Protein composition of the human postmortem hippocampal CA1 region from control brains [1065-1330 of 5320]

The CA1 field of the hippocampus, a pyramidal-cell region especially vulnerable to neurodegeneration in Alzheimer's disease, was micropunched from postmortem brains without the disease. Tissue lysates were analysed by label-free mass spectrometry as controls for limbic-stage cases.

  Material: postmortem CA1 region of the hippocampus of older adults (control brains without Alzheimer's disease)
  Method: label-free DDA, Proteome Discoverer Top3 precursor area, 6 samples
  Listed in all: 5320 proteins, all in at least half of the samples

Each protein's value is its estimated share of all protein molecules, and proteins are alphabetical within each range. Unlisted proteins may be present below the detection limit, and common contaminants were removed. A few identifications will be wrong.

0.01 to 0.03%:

| gene name | accession | protein name |
| --- | --- | --- |
| ABHD12 | Q8N2K0 | Lysophosphatidylserine lipase ABHD12 |
| ABLIM1 | O14639 | Actin-binding LIM protein 1 |
| ACAA2 | P42765 | 3-ketoacyl-CoA thiolase, mitochondrial |
| ACADM | P11310 | Medium-chain specific acyl-CoA dehydrogenase, mitochondrial |
| ACADVL | P49748 | Very long-chain specific acyl-CoA dehydrogenase, mitochondrial |
| ACOT1 | Q86TX2 | Acyl-coenzyme A thioesterase 1 |
| ACSS1 | Q9NUB1 | Acetyl-coenzyme A synthetase 2-like, mitochondrial |
| ACTC1 | P68032 | Actin, alpha cardiac muscle 1 |
| ACTR10 | Q9NZ32 | Actin-related protein 10 |
| ADCY9 | O60503 | Adenylate cyclase type 9 |
| ADO | Q96SZ5 | 2-aminoethanethiol dioxygenase |
| AGPAT1 | Q99943 | 1-acyl-sn-glycerol-3-phosphate acyltransferase alpha |
| AGPAT5 | Q9NUQ2 | 1-acyl-sn-glycerol-3-phosphate acyltransferase epsilon |
| AHSA1 | O95433 | Activator of 90 kDa heat shock protein ATPase homolog 1 |
| AKR1C3 | P42330 | Aldo-keto reductase family 1 member C3 |
| AMER2 | Q8N7J2 | APC membrane recruitment protein 2 |
| ANK3 | Q12955 | Ankyrin-3 |
| ANKFY1 | Q9P2R3 | Rabankyrin-5 |
| AP1M1 | Q9BXS5 | AP-1 complex subunit mu-1 |
| APEX1 | P27695 | DNA repair nuclease/redox regulator APEX1 |
| APLP1 | P51693 | Amyloid beta precursor like protein 1 |
| APOO | Q9BUR5 | MICOS complex subunit MIC26 |
| APP | P05067 | Amyloid-beta precursor protein |
| APRT | P07741 | Adenine phosphoribosyltransferase |
| ARFGAP2 | Q8N6H7 | ADP-ribosylation factor GTPase-activating protein 2 |
| ARHGAP35 | Q9NRY4 | Rho GTPase-activating protein 35 |
| ARPC5L | Q9BPX5 | Actin-related protein 2/3 complex subunit 5-like protein |
| ASS1 | P00966 | Argininosuccinate synthase |
| ATP1B2 | P14415 | Sodium/potassium-transporting ATPase subunit beta-2 |
| BAG6 | P46379 | Large proline-rich protein BAG6 |
| BCR | P11274 | Breakpoint cluster region protein |
| BPHL | Q86WA6 | Serine hydrolase BPHL |
| BRSK1 | Q8TDC3 | Serine/threonine-protein kinase BRSK1 |
| BRSK2 | Q8IWQ3 | Serine/threonine-protein kinase BRSK2 |
| C1QB | P02746 | Complement C1q subcomponent subunit B |
| CA2 | P00918 | Carbonic anhydrase 2 |
| CACNA1A | O00555 | Voltage-dependent P/Q-type calcium channel subunit alpha-1A |
| CACNG8 | Q8WXS5 | Voltage-dependent calcium channel gamma-8 subunit |
| CACYBP | Q9HB71 | Calcyclin-binding protein |
| CAMK1D | Q8IU85 | Calcium/calmodulin-dependent protein kinase type 1D |
| CAMK4 | Q16566 | Calcium/calmodulin-dependent protein kinase type IV |
| CAMKK1 | Q8N5S9 | Calcium/calmodulin-dependent protein kinase kinase 1 |
| CAPN2 | P17655 | Calpain-2 catalytic subunit |
| CARNS1 | A5YM72 | Carnosine synthase 1 |
| CASKIN1 | Q8WXD9 | Caskin-1 |
| CCDC124 | Q96CT7 | Coiled-coil domain-containing protein 124 |
| CDC42 | P60953 | Cell division control protein 42 homolog |
| CDH2 | P19022 | Cadherin-2 |
| CHMP6 | Q96FZ7 | Charged multivesicular body protein 6 |
| CLSTN1 | O94985 | Calsyntenin-1 |
| CNPY2 | Q9Y2B0 | Protein canopy homolog 2 |
| CNTN2 | Q02246 | Contactin-2 |
| COA3 | Q9Y2R0 | Cytochrome c oxidase assembly factor 3 homolog, mitochondrial |
| COL4A1 | P02462 | Collagen alpha-1(IV) chain |
| COL4A2 | P08572 | Collagen alpha-2(IV) chain |
| COMT | P21964 | Catechol O-methyltransferase |
| COPB1 | P53618 | Coatomer subunit beta |
| CPE | P16870 | Carboxypeptidase E |
| CPT1A | P50416 | Carnitine O-palmitoyltransferase 1, liver isoform |
| CSE1L | P55060 | Exportin-2 |
| CSNK2A2 | P19784 | Casein kinase II subunit alpha' |
| CTBP1 | Q13363 | C-terminal-binding protein 1 |
| CTNND1 | O60716 | Catenin delta-1 |
| CUL2 | Q13617 | Cullin-2 |
| CYB5R1 | Q9UHQ9 | NADH-cytochrome b5 reductase 1 |
| DCTN4 | Q9UJW0 | Dynactin subunit 4 |
| DDTL | A6NHG4 | D-dopachrome decarboxylase-like protein |
| DDX17 | Q92841 | Probable ATP-dependent RNA helicase DDX17 |
| DIRAS2 | Q96HU8 | GTP-binding protein Di-Ras2 |
| DLGAP3 | O95886 | Disks large-associated protein 3 |
| DMXL1 | Q9Y485 | DmX-like protein 1 |
| DNAJA1 | P31689 | DnaJ homolog subfamily A member 1 |
| DNAJA2 | O60884 | DnaJ homolog subfamily A member 2 |
| DNAJB11 | Q9UBS4 | DnaJ homolog subfamily B member 11 |
| DNAJB2 | P25686 | DnaJ homolog subfamily B member 2 |
| DOCK3 | Q8IZD9 | Dedicator of cytokinesis protein 3 |
| DOCK7 | Q96N67 | Dedicator of cytokinesis protein 7 |
| DSP | P15924 | Desmoplakin |
| DYNC1I1 | O14576 | Cytoplasmic dynein 1 intermediate chain 1 |
| EIF2S1 | P05198 | Eukaryotic translation initiation factor 2 subunit 1 |
| EIF3B | P55884 | Eukaryotic translation initiation factor 3 subunit B |
| EIF3C | Q99613 | Eukaryotic translation initiation factor 3 subunit C |
| EIF4A2 | Q14240 | Eukaryotic initiation factor 4A-II |
| EIF4G2 | P78344 | Eukaryotic translation initiation factor 4 gamma 2 |
| ELP1 | O95163 | Elongator complex protein 1 |
| ENOPH1 | Q9UHY7 | Enolase-phosphatase E1 |
| ENPP6 | Q6UWR7 | Glycerophosphocholine cholinephosphodiesterase ENPP6 |
| EPDR1 | Q9UM22 | Mammalian ependymin-related protein 1 |
| EPRS1 | P07814 | Bifunctional glutamate/proline--tRNA ligase |
| EPS15L1 | Q9UBC2 | Epidermal growth factor receptor substrate 15-like 1 |
| ERMN | Q8TAM6 | Ermin |
| ERP44 | Q9BS26 | Endoplasmic reticulum resident protein 44 |
| EXOC2 | Q96KP1 | Exocyst complex component 2 |
| EXOC5 | O00471 | Exocyst complex component 5 |
| FAM171B | Q6P995 | Protein FAM171B |
| FECH | P22830 | Ferrochelatase, mitochondrial |
| FLNC | Q14315 | Filamin-C |
| FSD1 | Q9BTV5 | Fibronectin type III and SPRY domain-containing protein 1 |
| FYN | P06241 | Tyrosine-protein kinase Fyn |
| GABARAPL1 | Q9H0R8 | Gamma-aminobutyric acid receptor-associated protein-like 1 |
| GALK1 | P51570 | Galactokinase |
| GAPVD1 | Q14C86 | GTPase-activating protein and VPS9 domain-containing protein 1 |
| GAS7 | O60861 | Growth arrest-specific protein 7 |
| GATM | P50440 | Glycine amidinotransferase, mitochondrial |
| GBA2 | Q9HCG7 | Non-lysosomal glucosylceramidase |
| GDE1 | Q9NZC3 | Glycerophosphodiester phosphodiesterase 1 |
| GGT7 | Q9UJ14 | Glutathione hydrolase 7 |
| GJA1 | P17302 | Gap junction alpha-1 protein |
| GNAI2 | P04899 | Guanine nucleotide-binding protein G(i) subunit alpha-2 |
| GNG12 | Q9UBI6 | Guanine nucleotide-binding protein G(I)/G(S)/G(O) subunit gamma-12 |
| GRIN2B | Q13224 | Glutamate receptor ionotropic, NMDA 2B |
| GSK3A | P49840 | Glycogen synthase kinase-3 alpha |
| GSTP1 | P09211 | Glutathione S-transferase P |
| H1-4 | P10412 | Histone H1.4 |
| HDHD3 | Q9BSH5 | Haloacid dehalogenase-like hydrolase domain-containing protein 3 |
| HDLBP | Q00341 | Vigilin |
| HIP1 | O00291 | Huntingtin-interacting protein 1 |
| HMOX2 | P30519 | Heme oxygenase 2 |
| HNRNPA1 | P09651 | Heterogeneous nuclear ribonucleoprotein A1 |
| HNRNPH2 | P55795 | Heterogeneous nuclear ribonucleoprotein H2 |
| HPCAL4 | Q9UM19 | Hippocalcin-like protein 4 |
| HPX | P02790 | Hemopexin |
| IARS1 | P41252 | Isoleucine--tRNA ligase, cytoplasmic |
| IGHA1 | P01876 | Immunoglobulin heavy constant alpha 1 |
| IPO9 | Q96P70 | Importin-9 |
| ITGB4 | P16144 | Integrin beta-4 |
| ITPR1 | Q14643 | Inositol 1,4,5-trisphosphate-gated calcium channel ITPR1 |
| KGD4 | P82909 | Alpha-ketoglutarate dehydrogenase component 4 |
| KHSRP | Q92945 | Far upstream element-binding protein 2 |
| KIF5B | P33176 | Kinesin-1 heavy chain |
| LAMA2 | P24043 | Laminin subunit alpha-2 |
| LARP1 | Q6PKG0 | La-related protein 1 |
| LGALSL | Q3ZCW2 | Galectin-related protein |
| LHPP | Q9H008 | Phospholysine phosphohistidine inorganic pyrophosphate phosphatase |
| LPGAT1 | Q92604 | Acyl-CoA:lysophosphatidylglycerol acyltransferase 1 |
| LRRC7 | Q96NW7 | Leucine-rich repeat-containing protein 7 |
| LTA4H | P09960 | Leukotriene A-4 hydrolase |
| MACROD1 | Q9BQ69 | ADP-ribose glycohydrolase MACROD1 |
| MAP6D1 | Q9H9H5 | MAP6 domain-containing protein 1 |
| MCCC2 | Q9HCC0 | Methylcrotonoyl-CoA carboxylase beta chain, mitochondrial |
| MFF | Q9GZY8 | Mitochondrial fission factor |
| MICAL3 | Q7RTP6 | [F-actin]-monooxygenase MICAL3 |
| MPC2 | O95563 | Mitochondrial pyruvate carrier 2 |
| MPP2 | Q14168 | MAGUK p55 subfamily member 2 |
| MT-ND4 | P03905 | NADH-ubiquinone oxidoreductase chain 4 |
| MT-ND5 | P03915 | NADH-ubiquinone oxidoreductase chain 5 |
| MTCH1 | Q9NZJ7 | Mitochondrial carrier homolog 1 |
| MTMR2 | Q13614 | Phosphatidylinositol-3,5-bisphosphate 3-phosphatase MTMR2 |
| MTRES1 | Q9P0P8 | Mitochondrial transcription rescue factor 1 |
| MTX3 | Q5HYI7 | Metaxin-3 |
| MVB12B | Q9H7P6 | Multivesicular body subunit 12B |
| MVP | Q14764 | Major vault protein |
| MYL12A | P19105 | Myosin regulatory light chain 12A |
| NAGK | Q9UJ70 | N-acetyl-D-glucosamine kinase |
| NAPA | P54920 | Alpha-soluble NSF attachment protein |
| NDRG1 | Q92597 | Protein NDRG1 |
| NDUFA11 | Q86Y39 | NADH dehydrogenase [ubiquinone] 1 alpha subcomplex subunit 11 |
| NDUFA8 | P51970 | NADH dehydrogenase [ubiquinone] 1 alpha subcomplex subunit 8 |
| NEBL | O76041 | Nebulette |
| NECAB2 | Q7Z6G3 | N-terminal EF-hand calcium-binding protein 2 |
| NFS1 | Q9Y697 | Cysteine desulfurase |
| NID1 | P14543 | Nidogen-1 |
| NIPSNAP3A | Q9UFN0 | Protein NipSnap homolog 3A |
| NLGN2 | Q8NFZ4 | Neuroligin-2 |
| NPLOC4 | Q8TAT6 | Nuclear protein localization protein 4 homolog |
| NUMA1 | Q14980 | Nuclear mitotic apparatus protein 1 |
| OPLAH | O14841 | 5-oxoprolinase |
| OPTN | Q96CV9 | Optineurin |
| PCCB | P05166 | Propionyl-CoA carboxylase beta chain, mitochondrial |
| PDAP1 | Q13442 | 28 kDa heat- and acid-stable phosphoprotein |
| PEX11B | O96011 | Peroxisomal membrane protein 11B |
| PGD | P52209 | 6-phosphogluconate dehydrogenase, decarboxylating |
| PLCD1 | P51178 | 1-phosphatidylinositol 4,5-bisphosphate phosphodiesterase delta-1 |
| PLCL1 | Q15111 | Inactive phospholipase C-like protein 1 |
| PLEKHB1 | Q9UF11 | Pleckstrin homology domain-containing family B member 1 |
| PMPCA | Q10713 | Mitochondrial-processing peptidase subunit alpha |
| PNPLA6 | Q8IY17 | Patatin-like phospholipase domain-containing protein 6 |
| POR | P16435 | NADPH--cytochrome P450 reductase |
| PPP1R14A | Q96A00 | Protein phosphatase 1 regulatory subunit 14A |
| PPT1 | P50897 | Palmitoyl-protein thioesterase 1 |
| PRKACA | P17612 | cAMP-dependent protein kinase catalytic subunit alpha |
| PRKRA | O75569 | Interferon-inducible double-stranded RNA-dependent protein kinase activator A |
| PRMT5 | O14744 | Protein arginine N-methyltransferase 5 |
| PRR36 | Q9H6K5 | Proline-rich protein 36 |
| PSMA6 | P60900 | Proteasome subunit alpha type-6 |
| PSMB5 | P28074 | Proteasome subunit beta type-5 |
| PSMC3 | P17980 | 26S proteasome regulatory subunit 6A |
| PSMD1 | Q99460 | 26S proteasome non-ATPase regulatory subunit 1 |
| PSMD13 | Q9UNM6 | 26S proteasome non-ATPase regulatory subunit 13 |
| PSMD7 | P51665 | 26S proteasome non-ATPase regulatory subunit 7 |
| PTPRA | P18433 | Receptor-type tyrosine-protein phosphatase alpha |
| PTPRE | P23469 | Receptor-type tyrosine-protein phosphatase epsilon |
| PTPRN2 | Q92932 | Receptor-type tyrosine-protein phosphatase N2 |
| PTPRS | Q13332 | Receptor-type tyrosine-protein phosphatase S |
| PURB | Q96QR8 | Transcriptional regulator protein Pur-beta |
| RAB18 | Q9NP72 | Ras-related protein Rab-18 |
| RAB21 | Q9UL25 | Ras-related protein Rab-21 |
| RAB3GAP2 | Q9H2M9 | Rab3 GTPase-activating protein non-catalytic subunit |
| RAB5B | P61020 | Ras-related protein Rab-5B |
| RAB6B | Q9NRW1 | Ras-related protein Rab-6B |
| RABEP1 | Q15276 | Rab GTPase-binding effector protein 1 |
| RABEP2 | Q9H5N1 | Rab GTPase-binding effector protein 2 |
| RABGGTA | Q92696 | Geranylgeranyl transferase type-2 subunit alpha |
| RHOG | P84095 | Rho-related GTP-binding protein RhoG |
| RIC8A | Q9NPQ8 | Chaperone Ric-8A |
| RMDN3 | Q96TC7 | Regulator of microtubule dynamics protein 3 |
| RPL14 | P50914 | Large ribosomal subunit protein eL14 |
| RPL22 | P35268 | Large ribosomal subunit protein eL22 |
| RPL29 | P47914 | Large ribosomal subunit protein eL29 |
| RPL7A | P62424 | Large ribosomal subunit protein eL8 |
| RPS11 | P62280 | Small ribosomal subunit protein uS17 |
| RPS7 | P62081 | Small ribosomal subunit protein eS7 |
| RTCB | Q9Y3I0 | RNA-splicing ligase RtcB homolog |
| RTRAF | Q9Y224 | RNA transcription, translation and transport factor protein |
| SCAMP3 | O14828 | Secretory carrier-associated membrane protein 3 |
| SCARB2 | Q14108 | Lysosome membrane protein 2 |
| SCN2B | O60939 | Sodium channel regulatory subunit beta-2 |
| SCRIB | Q14160 | Protein scribble homolog |
| SEC31A | O94979 | Protein transport protein Sec31A |
| SEPTIN6 | Q14141 | Septin-6 |
| SFXN5 | Q8TD22 | Sideroflexin-5 |
| SHISA6 | Q6ZSJ9 | Protein shisa-6 |
| SLC1A4 | P43007 | Neutral amino acid transporter A |
| SLC30A9 | Q6PML9 | Proton-coupled zinc antiporter SLC30A9, mitochondrial |
| SLC4A10 | Q6U841 | Sodium-driven chloride bicarbonate exchanger |
| SMAP1 | Q8IYB5 | Stromal membrane-associated protein 1 |
| SNX27 | Q96L92 | Sorting nexin-27 |
| SORD | Q00796 | Sorbitol dehydrogenase |
| SRGAP2 | O75044 | SLIT-ROBO Rho GTPase-activating protein 2 |
| STOML2 | Q9UJZ1 | Stomatin-like protein 2, mitochondrial |
| STRN | O43815 | Striatin |
| SUCLG1 | P53597 | Succinate--CoA ligase [ADP/GDP-forming] subunit alpha, mitochondrial |
| SULT4A1 | Q9BR01 | Sulfotransferase 4A1 |
| SYNGR1 | O43759 | Synaptogyrin-1 |
| SYT5 | O00445 | Synaptotagmin-5 |
| TAOK1 | Q7L7X3 | Serine/threonine-protein kinase TAO1 |
| TARS1 | P26639 | Threonine--tRNA ligase 1, cytoplasmic |
| TBC1D17 | Q9HA65 | TBC1 domain family member 17 |
| TBCA | O75347 | Tubulin-specific chaperone A |
| TGM2 | P21980 | Protein-glutamine gamma-glutamyltransferase 2 |
| TIMM21 | Q9BVV7 | Mitochondrial import inner membrane translocase subunit Tim21 |
| TOMM20 | Q15388 | Mitochondrial import receptor subunit TOM20 homolog |
| TPD52L2 | O43399 | Tumor protein D54 |
| TPR | P12270 | Nucleoprotein TPR |
| TRIM28 | Q13263 | Transcription intermediary factor 1-beta |
| TSG101 | Q99816 | Tumor susceptibility gene 101 protein |
| TST | Q16762 | Thiosulfate sulfurtransferase |
| UBE2L3 | P68036 | Ubiquitin-conjugating enzyme E2 L3 |
| UBE2V1 | Q13404 | Ubiquitin-conjugating enzyme E2 variant 1 |
| UBE2V2 | Q15819 | Ubiquitin-conjugating enzyme E2 variant 2 |
| UNC13A | Q9UPW8 | Protein unc-13 homolog A |
| UQCRFS1 | P47985 | Cytochrome b-c1 complex subunit Rieske, mitochondrial |
| UQCRQ | O14949 | Cytochrome b-c1 complex subunit 8 |
| USP15 | Q9Y4E8 | Ubiquitin carboxyl-terminal hydrolase 15 |
| USP7 | Q93009 | Ubiquitin carboxyl-terminal hydrolase 7 |
| USP8 | P40818 | Ubiquitin carboxyl-terminal hydrolase 8 |
| VPS13C | Q709C8 | Intermembrane lipid transfer protein VPS13C |
| VPS4A | Q9UN37 | Vacuolar protein sorting-associated protein 4A |
| WARS1 | P23381 | Tryptophan--tRNA ligase, cytoplasmic |
| WDR48 | Q8TAF3 | WD repeat-containing protein 48 |
| WFS1 | O76024 | Wolframin |
| WIPF3 | A6NGB9 | WAS/WASL-interacting protein family member 3 |
| WNK2 | Q9Y3S1 | Serine/threonine-protein kinase WNK2 |
| YKT6 | O15498 | Synaptobrevin homolog YKT6 |
| ZC2HC1A | Q96GY0 | Zinc finger C2HC domain-containing protein 1A |
| ZZEF1 | O43149 | Zinc finger ZZ-type and EF-hand domain-containing protein 1 |